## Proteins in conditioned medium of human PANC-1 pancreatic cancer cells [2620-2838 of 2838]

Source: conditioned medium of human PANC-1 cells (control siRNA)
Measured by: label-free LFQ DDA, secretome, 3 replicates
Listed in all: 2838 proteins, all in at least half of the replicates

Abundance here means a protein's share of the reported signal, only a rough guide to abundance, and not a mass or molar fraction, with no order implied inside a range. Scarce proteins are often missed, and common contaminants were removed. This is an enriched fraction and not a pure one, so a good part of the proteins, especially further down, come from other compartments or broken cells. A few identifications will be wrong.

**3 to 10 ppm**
{"Gene": "ACO2", "Name": "Aconitate hydratase, mitochondrial", "Known location": "mitochondrion"}
{"Gene": "ACTR1B", "Name": "Beta-centractin", "Known location": "cytoplasm and cytoskeleton"}
{"Gene": "ACVR1B", "Name": "Activin receptor type-1B", "Known location": "cell membrane"}
{"Gene": "ADAM19", "Name": "Disintegrin and metalloproteinase domain-containing protein 19", "Known location": "membrane"}
{"Gene": "ADI1", "Name": "Acireductone dioxygenase", "Known location": "cytoplasm and nucleus"}
{"Gene": "ADPGK", "Name": "ADP-dependent glucokinase", "Known location": "secreted"}
{"Gene": "AFAP1L2", "Name": "Actin filament-associated protein 1-like 2", "Known location": "cytoplasm"}
{"Gene": "AKAP8", "Name": "A-kinase anchor protein 8", "Known location": "nucleus and nucleolus"}
{"Gene": "ANK1", "Name": "Ankyrin-1", "Known location": "cytoplasm and cytoskeleton"}
{"Gene": "APOD", "Name": "Apolipoprotein D", "Known location": "secreted"}
{"Gene": "APOE", "Name": "Apolipoprotein E", "Known location": "secreted and extracellular space"}
{"Gene": "ARFGEF2", "Name": "Brefeldin A-inhibited guanine nucleotide-exchange protein 2", "Known location": "cytoplasm and membrane"}
{"Gene": "ARHGEF16", "Name": "Rho guanine nucleotide exchange factor 16", "Known location": "cytoplasm"}
{"Gene": "ARL6IP5", "Name": "PRA1 family protein 3", "Known location": "endoplasmic reticulum and cell membrane"}
{"Gene": "ASCC1", "Name": "Activating signal cointegrator 1 complex subunit 1", "Known location": "nucleus"}
{"Gene": "ATF6", "Name": "Cyclic AMP-dependent transcription factor ATF-6 alpha", "Known location": "endoplasmic reticulum and Golgi"}
{"Gene": "ATP2B1", "Name": "Plasma membrane calcium-transporting ATPase 1", "Known location": "cell membrane and basolateral cell membrane"}
{"Gene": "BCL9L", "Name": "B-cell CLL/lymphoma 9-like protein", "Known location": "nucleus"}
{"Gene": "BICD2", "Name": "Protein bicaudal D homolog 2", "Known location": "Golgi and cytoplasm"}
{"Gene": "BOP1", "Name": "Ribosome biogenesis protein BOP1", "Known location": "nucleus and nucleolus"}
{"Gene": "CALB2", "Name": "Calretinin", "Known location": "synapse and cell projection"}
{"Gene": "CC2D1A", "Name": "Coiled-coil and C2 domain-containing protein 1A", "Known location": "cytoplasm and nucleus"}
{"Gene": "CC2D1B", "Name": "Coiled-coil and C2 domain-containing protein 1B", "Known location": "nucleus"}
{"Gene": "CCM2", "Name": "Cerebral cavernous malformations 2 protein", "Known location": "cytoplasm"}
{"Gene": "CDK7", "Name": "Cyclin-dependent kinase 7", "Known location": "nucleus and cytoplasm"}
{"Gene": "CEP55", "Name": "Centrosomal protein of 55 kDa", "Known location": "cytoplasm and cytoskeleton"}
{"Gene": "CFAP20", "Name": "Cilia- and flagella-associated protein 20", "Known location": "nucleus and cytoplasm"}
{"Gene": "CHCHD5", "Name": "Coiled-coil-helix-coiled-coil-helix domain-containing protein 5", "Known location": "mitochondrion"}
{"Gene": "CHLSN", "Name": "Protein cholesin", "Known location": "secreted"}
{"Gene": "CHMP2B", "Name": "Charged multivesicular body protein 2b", "Known location": "cytoplasm and cytosol"}
{"Gene": "CNOT7", "Name": "CCR4-NOT transcription complex subunit 7", "Known location": "nucleus and cytoplasm"}
{"Gene": "CPQ", "Name": "Carboxypeptidase Q", "Known location": "endoplasmic reticulum and Golgi"}
{"Gene": "CSK", "Name": "Tyrosine-protein kinase CSK", "Known location": "cytoplasm and cell membrane"}
{"Gene": "DERA", "Name": "Deoxyribose-phosphate aldolase", "Known location": "cytoplasm and cytoplasmic granule"}
{"Gene": "DNAJC10", "Name": "DnaJ homolog subfamily C member 10", "Known location": "endoplasmic reticulum"}
{"Gene": "DNMBP", "Name": "Dynamin-binding protein", "Known location": "cytoplasm and Golgi"}
{"Gene": "DPF2", "Name": "Zinc finger protein ubi-d4", "Known location": "nucleus and cytoplasm"}
{"Gene": "DVL2", "Name": "Segment polarity protein dishevelled homolog DVL-2", "Known location": "cell membrane and cytoplasm"}
{"Gene": "ECM1", "Name": "Extracellular matrix protein 1", "Known location": "secreted and extracellular space"}
{"Gene": "ELP2", "Name": "Elongator complex protein 2", "Known location": "cytoplasm and nucleus"}
{"Gene": "EMG1", "Name": "Ribosomal RNA small subunit methyltransferase NEP1", "Known location": "nucleus and nucleolus"}
{"Gene": "ERBIN", "Name": "Erbin", "Known location": "cell junction and hemidesmosome"}
{"Gene": "EXOC7", "Name": "Exocyst complex component 7", "Known location": "cytoplasm and cytosol"}
{"Gene": "FAM98B", "Name": "Protein FAM98B", "Known location": "nucleus and cytoplasm"}
{"Gene": "FGFRL1", "Name": "Fibroblast growth factor receptor-like 1", "Known location": "membrane"}
{"Gene": "FLRT3", "Name": "Leucine-rich repeat transmembrane protein FLRT3", "Known location": "cell membrane and presynaptic cell membrane"}
{"Gene": "GATD1", "Name": "Glutamine amidotransferase-like class 1 domain-containing protein 1", "Known location": "secreted and early endosome"}
{"Gene": "GCFC2", "Name": "Intron Large complex component GCFC2", "Known location": "nucleus and nucleoplasm"}
{"Gene": "GINS2", "Name": "DNA replication complex GINS protein PSF2", "Known location": "nucleus and chromosome"}
{"Gene": "GMPPA", "Name": "Mannose-1-phosphate guanylyltransferase regulatory subunit alpha", "Known location": "cytoplasm"}
{"Gene": "GON7", "Name": "EKC/KEOPS complex subunit GON7", "Known location": "nucleus"}
{"Gene": "GPATCH11", "Name": "G patch domain-containing protein 11", "Known location": "chromosome and centromere"}
{"Gene": "HERC4", "Name": "Probable E3 ubiquitin-protein ligase HERC4", "Known location": "cytoplasm and cytosol"}
{"Gene": "HK2", "Name": "Hexokinase-2", "Known location": "mitochondrion and cytoplasm"}
{"Gene": "HP1BP3", "Name": "Heterochromatin protein 1-binding protein 3", "Known location": "nucleus and chromosome"}
{"Gene": "HRAS", "Name": "GTPase HRas", "Known location": "cell membrane and Golgi"}
{"Gene": "HSD17B10", "Name": "3-hydroxyacyl-CoA dehydrogenase type-2", "Known location": "mitochondrion"}
{"Gene": "HSPA14", "Name": "Heat shock 70 kDa protein 14", "Known location": "cytoplasm and cytosol"}
{"Gene": "HSPA1L", "Name": "Heat shock 70 kDa protein 1-like", "Known location": ""}
{"Gene": "IFI35", "Name": "Interferon-induced 35 kDa protein", "Known location": "cytoplasm and nucleus"}
{"Gene": "IKBKG", "Name": "NF-kappa-B essential modulator", "Known location": "cytoplasm and nucleus"}
{"Gene": "INTS13", "Name": "Integrator complex subunit 13", "Known location": "nucleus and cytoplasm"}
{"Gene": "IPO8", "Name": "Importin-8", "Known location": "cytoplasm and nucleus"}
{"Gene": "IRF2BP2", "Name": "Interferon regulatory factor 2-binding protein 2", "Known location": "cytoplasm and nucleus"}
{"Gene": "KANK2", "Name": "KN motif and ankyrin repeat domain-containing protein 2", "Known location": "cytoplasm and mitochondrion"}
{"Gene": "L3HYPDH", "Name": "Trans-3-hydroxy-L-proline dehydratase", "Known location": ""}
{"Gene": "LCMT1", "Name": "Leucine carboxyl methyltransferase 1", "Known location": ""}
{"Gene": "LDLRAD3", "Name": "Low-density lipoprotein receptor class A domain-containing protein 3", "Known location": "cell membrane"}
{"Gene": "LGALS8", "Name": "Galectin-8", "Known location": "cytoplasmic vesicle and cytoplasm"}
{"Gene": "LHPP", "Name": "Phospholysine phosphohistidine inorganic pyrophosphate phosphatase", "Known location": "cytoplasm and nucleus"}
{"Gene": "LRSAM1", "Name": "E3 ubiquitin-protein ligase LRSAM1", "Known location": "cytoplasm"}
{"Gene": "MAN2A2", "Name": "Alpha-mannosidase 2x", "Known location": "Golgi"}
{"Gene": "MAP1S", "Name": "Microtubule-associated protein 1S", "Known location": "nucleus and cytoplasm"}
{"Gene": "MAP2K3", "Name": "Dual specificity mitogen-activated protein kinase kinase 3", "Known location": ""}
{"Gene": "MEAK7", "Name": "MTOR-associated protein MEAK7", "Known location": "membrane and cytoplasm"}
{"Gene": "METRN", "Name": "Meteorin", "Known location": "secreted"}
{"Gene": "METTL1", "Name": "tRNA (guanine-N(7)-)-methyltransferase", "Known location": "nucleus"}
{"Gene": "MICAL1", "Name": "[F-actin]-monooxygenase MICAL1", "Known location": "cytoplasm and cytoskeleton"}
{"Gene": "MNAT1", "Name": "CDK-activating kinase assembly factor MAT1", "Known location": "nucleus"}
{"Gene": "MTMR9", "Name": "Myotubularin-related protein 9", "Known location": "cytoplasm and cell projection"}
{"Gene": "MUC5AC", "Name": "Mucin-5AC", "Known location": "secreted"}
{"Gene": "NCEH1", "Name": "Neutral cholesterol ester hydrolase 1", "Known location": "cell membrane and microsome"}
{"Gene": "NDST1", "Name": "Bifunctional heparan sulfate N-deacetylase/N-sulfotransferase 1", "Known location": "Golgi"}
{"Gene": "NEGR1", "Name": "Neuronal growth regulator 1", "Known location": "cell membrane"}
{"Gene": "NELFA", "Name": "Negative elongation factor A", "Known location": "nucleus"}
{"Gene": "NELFCD", "Name": "Negative elongation factor C/D", "Known location": "nucleus"}
{"Gene": "NELFE", "Name": "Negative elongation factor E", "Known location": "nucleus and chromosome"}
{"Gene": "NFKBIB", "Name": "NF-kappa-B inhibitor beta", "Known location": "cytoplasm and nucleus"}
{"Gene": "NHLRC3", "Name": "NHL repeat-containing protein 3", "Known location": "secreted"}
{"Gene": "NIP7", "Name": "60S ribosome subunit biogenesis protein NIP7 homolog", "Known location": "nucleus and nucleolus"}
{"Gene": "NSL1", "Name": "Kinetochore-associated protein NSL1 homolog", "Known location": "nucleus and chromosome"}
{"Gene": "NT5C3B", "Name": "7-methylguanosine phosphate-specific 5'-nucleotidase", "Known location": "cytoplasm"}
{"Gene": "NTSR1", "Name": "Neurotensin receptor type 1", "Known location": "cell membrane and membrane raft"}
{"Gene": "NUP133", "Name": "Nuclear pore complex protein Nup133", "Known location": "nucleus and nuclear pore complex"}
{"Gene": "NUP88", "Name": "Nuclear pore complex protein Nup88", "Known location": "nucleus and nuclear pore complex"}
{"Gene": "OPTN", "Name": "Optineurin", "Known location": "cytoplasm and perinuclear region"}
{"Gene": "OSBPL9", "Name": "Oxysterol-binding protein-related protein 9", "Known location": "late endosome membrane and Golgi"}
{"Gene": "PALS2", "Name": "Protein PALS2", "Known location": "membrane"}
{"Gene": "PCDHAC2", "Name": "Protocadherin alpha-C2", "Known location": "cell membrane"}
{"Gene": "PCF11", "Name": "Pre-mRNA cleavage complex 2 protein Pcf11", "Known location": "nucleus"}
{"Gene": "PEG10", "Name": "Retrotransposon-derived protein PEG10", "Known location": "extracellular vesicle membrane and cytoplasm"}
{"Gene": "PITPNC1", "Name": "Cytoplasmic phosphatidylinositol transfer protein 1", "Known location": "cytoplasm"}
{"Gene": "PLD3", "Name": "5'-3' exonuclease PLD3", "Known location": "endoplasmic reticulum and lysosome"}
{"Gene": "PML", "Name": "Protein PML", "Known location": "nucleus and nucleoplasm"}
{"Gene": "POLR2A", "Name": "DNA-directed RNA polymerase II subunit RPB1", "Known location": "nucleus and cytoplasm"}
{"Gene": "POLR2I", "Name": "DNA-directed RNA polymerase II subunit RPB9", "Known location": "nucleus and nucleolus"}
{"Gene": "PON2", "Name": "Serum paraoxonase/arylesterase 2", "Known location": "membrane"}
{"Gene": "PRIM2", "Name": "DNA primase large subunit", "Known location": ""}
{"Gene": "PRKAA1", "Name": "5'-AMP-activated protein kinase catalytic subunit alpha-1", "Known location": "cytoplasm and nucleus"}
{"Gene": "PSMG3", "Name": "Proteasome assembly chaperone 3", "Known location": ""}
{"Gene": "PTGR2", "Name": "Prostaglandin reductase 2", "Known location": "cytoplasm"}
{"Gene": "PTPN12", "Name": "Tyrosine-protein phosphatase non-receptor type 12", "Known location": "cytoplasm and cell junction"}
{"Gene": "RABGAP1L", "Name": "Rab GTPase-activating protein 1-like", "Known location": "cytoplasmic vesicle and early endosome"}
{"Gene": "RBFOX2", "Name": "RNA binding protein fox-1 homolog 2", "Known location": "nucleus and cytoplasm"}
{"Gene": "RECK", "Name": "Reversion-inducing cysteine-rich protein with Kazal motifs", "Known location": "cell membrane"}
{"Gene": "RPP40", "Name": "Ribonuclease P protein subunit p40", "Known location": "nucleus and nucleolus"}
{"Gene": "SAFB2", "Name": "Scaffold attachment factor B2", "Known location": "cytoplasm and nucleus"}
{"Gene": "SEC24B", "Name": "Protein transport protein Sec24B", "Known location": "cytoplasmic vesicle and copii-coated vesicle membrane"}
{"Gene": "SELENOF", "Name": "Selenoprotein F", "Known location": "endoplasmic reticulum"}
{"Gene": "SEMA4D", "Name": "Semaphorin-4D", "Known location": "cell membrane"}
{"Gene": "SERPINF1", "Name": "Pigment epithelium-derived factor", "Known location": "secreted and melanosome"}
{"Gene": "SHOC2", "Name": "Leucine-rich repeat protein SHOC-2", "Known location": "cytoplasm and nucleus"}
{"Gene": "SLC4A1AP", "Name": "Kanadaptin", "Known location": "nucleus and cytoplasm"}
{"Gene": "SMAD3", "Name": "Mothers against decapentaplegic homolog 3", "Known location": "cytoplasm and nucleus"}
{"Gene": "SMN1", "Name": "Survival motor neuron protein", "Known location": "nucleus and gem"}
{"Gene": "SNF8", "Name": "Vacuolar-sorting protein SNF8", "Known location": "cytoplasm and endosome membrane"}
{"Gene": "SNX15", "Name": "Sorting nexin-15", "Known location": "cytoplasm and membrane"}
{"Gene": "SOWAHC", "Name": "Ankyrin repeat domain-containing protein SOWAHC", "Known location": ""}
{"Gene": "SOX9", "Name": "Transcription factor SOX-9", "Known location": "nucleus"}
{"Gene": "STXBP5", "Name": "Syntaxin-binding protein 5", "Known location": "cytoplasm and cell membrane"}
{"Gene": "TACC1", "Name": "Transforming acidic coiled-coil-containing protein 1", "Known location": "cytoplasm and nucleus"}
{"Gene": "TAPBP", "Name": "Tapasin", "Known location": "endoplasmic reticulum"}
{"Gene": "TBCC", "Name": "Tubulin-specific chaperone C", "Known location": "cytoplasm"}
{"Gene": "TFIP11", "Name": "Tuftelin-interacting protein 11", "Known location": "cytoplasm and nucleus"}
{"Gene": "THOC6", "Name": "THO complex subunit 6", "Known location": "nucleus"}
{"Gene": "TOP2B", "Name": "DNA topoisomerase 2-beta", "Known location": "nucleus and nucleolus"}
{"Gene": "TOR4A", "Name": "Torsin-4A", "Known location": "membrane"}
{"Gene": "TPM1", "Name": "Tropomyosin 1", "Known location": ""}
{"Gene": "TPMT", "Name": "Thiopurine S-methyltransferase", "Known location": "cytoplasm"}
{"Gene": "TTC4", "Name": "Tetratricopeptide repeat protein 4", "Known location": "nucleus and nucleoplasm"}
{"Gene": "UBAP1", "Name": "Ubiquitin-associated protein 1", "Known location": "cytoplasm and cytosol"}
{"Gene": "UBE2G2", "Name": "Ubiquitin-conjugating enzyme E2 G2", "Known location": "endoplasmic reticulum and lipid droplet"}
{"Gene": "USP47", "Name": "Ubiquitin carboxyl-terminal hydrolase 47", "Known location": "cytoplasm"}
{"Gene": "VEGFA", "Name": "Vascular endothelial growth factor A, long form", "Known location": "cytoplasm and nucleus"}
{"Gene": "VPS33A", "Name": "Vacuolar protein sorting-associated protein 33A", "Known location": "cytoplasmic vesicle and late endosome membrane"}
{"Gene": "WASHC5", "Name": "WASH complex subunit 5", "Known location": "cytoplasm and cytosol"}
{"Gene": "WBP11", "Name": "WW domain-binding protein 11", "Known location": "nucleus and cytoplasm"}
{"Gene": "WBP4", "Name": "WW domain-binding protein 4", "Known location": "nucleus"}
{"Gene": "ZNF830", "Name": "Zinc finger protein 830", "Known location": "nucleus and chromosome"}

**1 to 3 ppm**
{"Gene name": "ACP2", "Protein": "Lysosomal acid phosphatase", "Known location": "lysosome"}
{"Gene name": "ADAM22", "Protein": "Disintegrin and metalloproteinase domain-containing protein 22", "Known location": "cell membrane and cell projection"}
{"Gene name": "ARL2BP", "Protein": "ADP-ribosylation factor-like protein 2-binding protein", "Known location": "cytoplasm and mitochondrion"}
{"Gene name": "ARMC8", "Protein": "Armadillo repeat-containing protein 8", "Known location": "nucleus and cytoplasm"}
{"Gene name": "BUD13", "Protein": "BUD13 homolog", "Known location": "nucleus"}
{"Gene name": "CA2", "Protein": "Carbonic anhydrase 2", "Known location": "cytoplasm and cell membrane"}
{"Gene name": "CASP6", "Protein": "Caspase-6", "Known location": "cytoplasm and nucleus"}
{"Gene name": "CNPY4", "Protein": "Protein canopy homolog 4", "Known location": "secreted"}
{"Gene name": "COG7", "Protein": "Conserved oligomeric Golgi complex subunit 7", "Known location": "Golgi"}
{"Gene name": "COMMD10", "Protein": "COMM domain-containing protein 10", "Known location": "cytoplasm and nucleus"}
{"Gene name": "COMMD7", "Protein": "COMM domain-containing protein 7", "Known location": "cytoplasmic vesicle"}
{"Gene name": "CPSF7", "Protein": "Cleavage and polyadenylation specificity factor subunit 7", "Known location": "nucleus and cytoplasm"}
{"Gene name": "CSNK1A1", "Protein": "Casein kinase I isoform alpha", "Known location": "cytoplasm and cytoskeleton"}
{"Gene name": "DCXR", "Protein": "L-xylulose reductase", "Known location": "membrane"}
{"Gene name": "DDX41", "Protein": "Probable ATP-dependent RNA helicase DDX41", "Known location": "nucleus and cytoplasm"}
{"Gene name": "DIS3", "Protein": "Exosome complex exonuclease RRP44", "Known location": "cytoplasm and nucleus"}
{"Gene name": "DNAJC1", "Protein": "DnaJ homolog subfamily C member 1", "Known location": "endoplasmic reticulum and nucleus"}
{"Gene name": "EIF2B3", "Protein": "Translation initiation factor eIF2B subunit gamma", "Known location": "cytoplasm and cytosol"}
{"Gene name": "ELMO2", "Protein": "Engulfment and cell motility protein 2", "Known location": "cytoplasm and cytosol"}
{"Gene name": "ENG", "Protein": "Endoglin", "Known location": "cell membrane"}
{"Gene name": "ERAP2", "Protein": "Endoplasmic reticulum aminopeptidase 2", "Known location": "endoplasmic reticulum"}
{"Gene name": "ERCC4", "Protein": "DNA repair endonuclease XPF", "Known location": "nucleus and chromosome"}
{"Gene name": "EXOC3", "Protein": "Exocyst complex component 3", "Known location": "cytoplasm and perinuclear region"}
{"Gene name": "EXOC4", "Protein": "Exocyst complex component 4", "Known location": "midbody and midbody ring"}
{"Gene name": "EXOC5", "Protein": "Exocyst complex component 5", "Known location": "cytoplasm and midbody"}
{"Gene name": "EXOSC10", "Protein": "Exosome complex component 10", "Known location": "cytoplasm and nucleus"}
{"Gene name": "FAM234A", "Protein": "Protein FAM234A", "Known location": "membrane"}
{"Gene name": "FAT4", "Protein": "Protocadherin Fat 4", "Known location": "membrane"}
{"Gene name": "FGFR4", "Protein": "Fibroblast growth factor receptor 4", "Known location": "cell membrane and endosome"}
{"Gene name": "GATAD2B", "Protein": "Transcriptional repressor p66-beta", "Known location": "nucleus and chromosome"}
{"Gene name": "GOLM2", "Protein": "Protein GOLM2", "Known location": "membrane"}
{"Gene name": "HIP1", "Protein": "Huntingtin-interacting protein 1", "Known location": "cytoplasm and nucleus"}
{"Gene name": "ICAM5", "Protein": "Intercellular adhesion molecule 5", "Known location": "membrane"}
{"Gene name": "IDUA", "Protein": "Alpha-L-iduronidase", "Known location": "lysosome"}
{"Gene name": "ILK", "Protein": "Scaffold protein ILK", "Known location": "cell junction and focal adhesion"}
{"Gene name": "INTS3", "Protein": "Integrator complex subunit 3", "Known location": "nucleus and cytoplasm"}
{"Gene name": "KDM3B", "Protein": "Lysine-specific demethylase 3B", "Known location": "nucleus"}
{"Gene name": "KREMEN2", "Protein": "Kremen protein 2", "Known location": "membrane"}
{"Gene name": "MBD2", "Protein": "Methyl-CpG-binding domain protein 2", "Known location": "nucleus and chromosome"}
{"Gene name": "MED20", "Protein": "Mediator of RNA polymerase II transcription subunit 20", "Known location": "nucleus"}
{"Gene name": "MMP9", "Protein": "Matrix metalloproteinase-9", "Known location": "secreted and extracellular space"}
{"Gene name": "NSMAF", "Protein": "Protein FAN", "Known location": ""}
{"Gene name": "NUBP2", "Protein": "Cytosolic Fe-S cluster assembly factor NUBP2", "Known location": "nucleus and cytoplasm"}
{"Gene name": "NUP54", "Protein": "Nucleoporin p54", "Known location": "nucleus and nuclear pore complex"}
{"Gene name": "PHRF1", "Protein": "PHD and RING finger domain-containing protein 1", "Known location": ""}
{"Gene name": "PI4KB", "Protein": "Phosphatidylinositol 4-kinase beta", "Known location": "endomembrane system and mitochondrion"}
{"Gene name": "PIP4K2A", "Protein": "Phosphatidylinositol 5-phosphate 4-kinase type-2 alpha", "Known location": "cell membrane and nucleus"}
{"Gene name": "PLXNA1", "Protein": "Plexin-A1", "Known location": "cell membrane"}
{"Gene name": "POLR2J3/POLR2J2/POLR2J", "Protein": "DNA-directed RNA polymerase II subunit RPB11-b2", "Known location": "nucleus"}
{"Gene name": "PPM1L", "Protein": "Protein phosphatase 1L", "Known location": "membrane"}
{"Gene name": "PPP2R5E", "Protein": "Serine/threonine-protein phosphatase 2A 56 kDa regulatory subunit epsilon isoform", "Known location": "cytoplasm"}
{"Gene name": "PSME3IP1", "Protein": "PSME3-interacting protein", "Known location": "nucleus"}
{"Gene name": "PYCR3", "Protein": "Pyrroline-5-carboxylate reductase 3", "Known location": "cytoplasm"}
{"Gene name": "RAB23", "Protein": "Ras-related protein Rab-23", "Known location": "cell membrane and cytoplasm"}
{"Gene name": "RABEPK", "Protein": "Rab9 effector protein with kelch motifs", "Known location": "cytoplasm and endosome membrane"}
{"Gene name": "RABGEF1", "Protein": "Rab5 GDP/GTP exchange factor", "Known location": "cytoplasm and early endosome"}
{"Gene name": "RAI14", "Protein": "Ankycorbin", "Known location": "cytoplasm and cytoskeleton"}
{"Gene name": "RNASEH2C", "Protein": "Ribonuclease H2 subunit C", "Known location": "nucleus"}
{"Gene name": "RP2", "Protein": "Protein XRP2", "Known location": "cell membrane and cell projection"}
{"Gene name": "RYBP", "Protein": "RING1 and YY1-binding protein", "Known location": "nucleus and cytoplasm"}
{"Gene name": "SERPINB8", "Protein": "Serpin B8", "Known location": "cytoplasm"}
{"Gene name": "SLC1A4", "Protein": "Neutral amino acid transporter A", "Known location": "membrane and melanosome"}
{"Gene name": "SLC26A2", "Protein": "Sulfate transporter", "Known location": "cell membrane and apical cell membrane"}
{"Gene name": "SPAST", "Protein": "Spastin", "Known location": "membrane and endoplasmic reticulum"}
{"Gene name": "TNPO2", "Protein": "Transportin-2", "Known location": "cytoplasm and nucleus"}
{"Gene name": "UBE2J1", "Protein": "Ubiquitin-conjugating enzyme E2 J1", "Known location": "endoplasmic reticulum"}
{"Gene name": "UTP25", "Protein": "U3 small nucleolar RNA-associated protein 25 homolog", "Known location": "nucleus and nucleolus"}
{"Gene name": "VAC14", "Protein": "Protein VAC14 homolog", "Known location": "endosome membrane and microsome membrane"}
{"Gene name": "WAPL", "Protein": "Wings apart-like protein homolog", "Known location": "nucleus and chromosome"}
{"Gene name": "ZFP91", "Protein": "E3 ubiquitin-protein ligase ZFP91", "Known location": "nucleus"}